High-fat diet versus chow: portal vein plasma metabolites in male C57BL/6J mice

Male C57BL/6J mice ate either standard grain-based chow or a purified diet with 60% of calories from fat, from 7 to 18 weeks of age. Portal vein blood, which carries absorbed nutrients and gut microbial products to the liver, was collected after a two-hour fast. Plasma polar metabolites were profiled by HILIC LC-MS in negative ion mode.

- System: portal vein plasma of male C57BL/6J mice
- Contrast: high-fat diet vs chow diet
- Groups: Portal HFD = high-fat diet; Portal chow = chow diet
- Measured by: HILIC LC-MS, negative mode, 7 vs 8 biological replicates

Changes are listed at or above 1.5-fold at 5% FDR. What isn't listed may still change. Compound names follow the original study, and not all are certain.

Of 94 compounds compared, 5 were higher and 3 lower in “Portal HFD” than in “Portal chow”.

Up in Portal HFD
compound	fold_change	consistent_replicates	q
Hexanoic acid	3.8-fold	7/7	0.006
4-Methylcatechol	2-fold	7/7	0.02
2-Hydroxy-3-methylvaleric acid or Hydroxyisocaproic acid	1.8-fold	7/7	0.006
3-Methylhistidine	1.7-fold	7/7	0.006
2-Aminoadipic acid	1.6-fold	7/7	0.02

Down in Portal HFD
compound	fold_change	consistent_replicates	q
2-Isopropylmalic acid	5.8-fold	7/7	8e-06
Ascorbic acid	3.6-fold	7/7	0.001
Eicosapentaenoic acid	2.2-fold	7/7	0.02

Hexanoic acid, a medium-chain fatty acid, shows the largest rise in portal blood on the high-fat diet. 2-Isopropylmalic acid, ascorbate and eicosapentaenoic acid fall. The high-fat diet differs from chow in its whole composition, not only its fat content.